# ZMO0694 (YfdX protein) in Zymomonas mobilis

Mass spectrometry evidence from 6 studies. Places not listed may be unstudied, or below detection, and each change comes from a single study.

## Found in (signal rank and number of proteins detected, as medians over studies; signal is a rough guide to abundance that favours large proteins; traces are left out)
- cultured cells; no. 440 of 1500 (6 studies, 200 to 580)

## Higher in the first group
- Zymomonas mobilis ZM4 cells grown in rich medium with glucose | aerobic vs anaerobic growth, rich medium, growth phase | 1.8× (n=3)
- Zymomonas mobilis ZM4 cells grown in rich medium with glucose | aerobic vs anaerobic growth, rich medium, stationary phase | 2.1× (n=3)
- anaerobic minimal-medium cultures of Zymomonas mobilis ZM4 grown on glucose | 6 h vs first sample during ammonium-limited shift to N2 fixation | 4.6× (n=3)
- Zymomonas mobilis ZM4 cultures grown anaerobically | 50% hydrolysate vs minimal medium | 2.7× (n=3)
- Zymomonas mobilis ZM4 cultures grown anaerobically | 100% hydrolysate vs minimal medium | 4× (n=3)
- Zymomonas mobilis ZM4 cultures grown anaerobically | 0.1 M isobutanol vs untreated minimal medium | 1.6× (n=4)
- Zymomonas mobilis ZM4 cultures grown anaerobically | 0.15 M isobutanol vs untreated minimal medium | 4.6× (n=4)

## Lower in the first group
- Zymomonas mobilis ZM4 cultures in minimal glucose medium | oxygen exposure for 120 min vs anaerobic time zero | 1.5× (n=3)
- Zymomonas mobilis ZM4 cells grown in minimal medium with glucose vs Zymomonas mobilis ZM4 cells grown in rich medium with glucose | minimal vs rich medium, anaerobic, stationary phase | 1.8× (n=3)